== Liver polar metabolites in Nnmt knockout versus wild-type female BALB/c mice, sham-operated ==

Nicotinamide N-methyltransferase (NNMT) transfers a methyl group from S-adenosylmethionine to nicotinamide, producing 1-methylnicotinamide (MNAM) and S-adenosylhomocysteine. Aldehyde oxidase then converts MNAM to the pyridones me2PY and me4PY. Livers came from CRISPR-generated Nnmt knockout and wild-type female BALB/c mice that had been sham-operated as controls in a tumour-transplantation study. Polar metabolites were measured by liquid chromatography with high-resolution tandem mass spectrometry in positive ion mode.

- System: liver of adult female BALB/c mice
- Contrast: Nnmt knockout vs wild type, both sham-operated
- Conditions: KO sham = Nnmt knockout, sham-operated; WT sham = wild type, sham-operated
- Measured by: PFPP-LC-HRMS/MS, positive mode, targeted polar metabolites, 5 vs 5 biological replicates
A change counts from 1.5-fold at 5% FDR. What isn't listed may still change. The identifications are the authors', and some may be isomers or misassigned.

Of 85 compounds tested, 2 were higher and 3 lower in “KO sham” than in “WT sham”.

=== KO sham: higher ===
- Betaine  3.5x, 5/5 agree, q=0.02
- Trigonelline  2.3x, 5/5 agree, q=0.02

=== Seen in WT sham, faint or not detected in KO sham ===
- 1-Methylnicotinamide  5/5 replicates
- N-Methyl-4-pyridone-3-carboxamide  5/5 replicates
- N-Methyl-2-pyridone-5-carboxamide  5/5 replicates

MNAM and both of its pyridone oxidation products were not detected in knockout livers, as expected when the enzyme that makes them is missing. Trigonelline, the N-methylated form of nicotinic acid, was higher in the knockout, which may reflect methyl groups being routed to other acceptors. The methyl donor betaine also rose.